Lipoprotein (PA5340) in Pseudomonas aeruginosa

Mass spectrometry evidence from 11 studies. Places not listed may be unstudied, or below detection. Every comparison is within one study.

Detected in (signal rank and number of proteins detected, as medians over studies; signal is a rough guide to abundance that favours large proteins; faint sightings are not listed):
- cultured cells (Pseudomonas aeruginosa with Pseudomonas phage phiKZ)  rank 1300 of 3300 (1 study)
- cultured cells  rank 1300 of 2800 (9 studies, middle half 1200 to 1800)
- intracellular in epithelial cells (Pseudomonas aeruginosa with Homo sapiens)  rank 2300 of 4200 (1 study)

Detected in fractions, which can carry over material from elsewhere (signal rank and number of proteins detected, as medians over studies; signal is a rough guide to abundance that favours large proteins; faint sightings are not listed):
- cultured cells, extracellular vesicles  rank 430 of 1500 (2 studies, 330 to 520)

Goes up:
- carbenicillin (4 h) vs untreated 4 h control, in Pseudomonas aeruginosa clinical isolate LESB58 grown in cation-adjusted Mueller-Hinton broth: 1.6x (n=4)